Dcaf6, DDB1- and CUL4-associated factor 6 in Rattus norvegicus

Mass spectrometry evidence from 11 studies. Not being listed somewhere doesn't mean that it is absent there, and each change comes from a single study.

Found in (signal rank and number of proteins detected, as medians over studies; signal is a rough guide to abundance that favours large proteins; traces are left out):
skeletal muscle | rank 1800 of 3400 (1 study)
testis | rank 2800 of 5600 (1 study)
heart | rank 3300 of 6500 (2 studies, 3200 to 3500)
hippocampus | rank 4700 of 8000 (3 studies, 3600 to 5600)
INS-1E cells | rank 5600 of 10000 (1 study)
primitive heart tube | rank 4800 of 7100 (1 study)

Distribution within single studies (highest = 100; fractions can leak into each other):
skeletal muscle 100, testis 60, lung 10, kidney 5

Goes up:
membrane-enriched fraction of rat L6 myoblast cell line differentiated into myotubes | 7-day myotubes vs undifferentiated myoblasts | 1.5-fold (n=3)

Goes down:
rat INS-1E insulinoma cells | thapsigargin 200 nM (24 h) vs untreated | 1.3-fold (n=2)

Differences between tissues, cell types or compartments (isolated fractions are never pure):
Rattus norvegicus INS-1E cells | membrane fraction vs total lysate | 3.2-fold lower (n=3)
Rattus norvegicus | leg muscle vs kidney | 24-fold higher (n=4)
Rattus norvegicus | testis vs kidney | 13-fold higher (n=4)

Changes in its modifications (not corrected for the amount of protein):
S336 phosphorylation (D4A8L4): differentiated rat L6 myotubes | hyperosmotic stress vs untreated | 1.7-fold higher (n=3)
S693 phosphorylation (D4A8L4): differentiated rat L6 myotubes | DNP vs untreated | 2.3-fold higher (n=4)
T723 and/or S726 phosphorylation (D4A8L4): differentiated rat L6 myotubes | hyperosmotic stress vs untreated | 2-fold lower (n=3)